== Arginase (rocF) in Staphylococcus aureus ==

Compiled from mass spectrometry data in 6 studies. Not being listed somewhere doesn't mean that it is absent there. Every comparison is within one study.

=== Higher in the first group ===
  Stk1 (pknB) disruption vs control sdrE disruption [Staphylococcus aureus USA300 JE2 transposon mutants grown overnight in Todd Hewitt broth]: 2.3-fold (n=4)
  xdrA mutant vs wild type, stationary phase (15 h) [secreted proteins (TCA-precipitated culture supernatant) of Staphylococcus aureus USA300 LAC grown in TSB for 15 h]: quantified only in xdrA 15 h (n=3)
  6 h vs 3 h of growth [cells of Staphylococcus aureus USA300 LAC grown in TSB]: 5.7-fold (n=4)
  16 h vs 3 h of growth [cells of Staphylococcus aureus USA300 LAC grown in TSB]: 11-fold (n=4)
  16 h vs 3 h of growth [secreted proteins from Staphylococcus aureus USA300 LAC cultures grown in TSB]: 5.6-fold (n=4)
  growth on bovine serum vs growth on BHI [Staphylococcus aureus JE2 (MRSA) cultures grown on agar]: 4.8-fold (n=5)
  growth in milk vs growth on BHI [Staphylococcus aureus JE2 (MRSA) cultures grown on agar]: 5.5-fold (n=5)

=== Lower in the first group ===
  500 µM 2,2-dipyridyl (6 h) vs untreated [Staphylococcus aureus USA300 LAC wild-type cells grown in TSB]: 6.2-fold (n=3)
  cefazolin (16 µg/mL) vs untreated [Staphylococcus aureus USA300 JE2 cultures in BHI broth]: 2.2-fold (n=3)